aroQ1 (3-dehydroquinate dehydratase 1) in Pseudomonas aeruginosa

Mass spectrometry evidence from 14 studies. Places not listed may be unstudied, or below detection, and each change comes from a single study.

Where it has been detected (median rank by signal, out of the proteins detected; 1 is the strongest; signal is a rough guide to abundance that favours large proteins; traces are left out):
cultured cells: rank 880 of 2700 (13 studies, middle half 730 to 1400)
intracellular in epithelial cells (Pseudomonas aeruginosa with Homo sapiens): rank 1400 of 4200 (1 study)
cultured cells (Pseudomonas aeruginosa with Pseudomonas phage phiKZ): rank 1400 of 3000 (2 studies, 1200 to 1700)

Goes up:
Pseudomonas aeruginosa UCBPP-PA14 cells in MOPS minimal medium; nutrient-replete growth vs 48 h nitrogen starvation: 2.6x (n=4)

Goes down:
Pseudomonas aeruginosa clinical isolate LESB58 grown in cation-adjusted Mueller-Hinton broth; hydrogen peroxide (2 h) vs untreated 2 h control: 2.6x (n=4)
Pseudomonas aeruginosa clinical isolate LESB58 grown in cation-adjusted Mueller-Hinton broth; carbenicillin (4 h) vs untreated 4 h control: 1.7x (n=4)
Pseudomonas aeruginosa PAO1 cells; 10 µM D3 vs DMSO: 1.9x (n=4)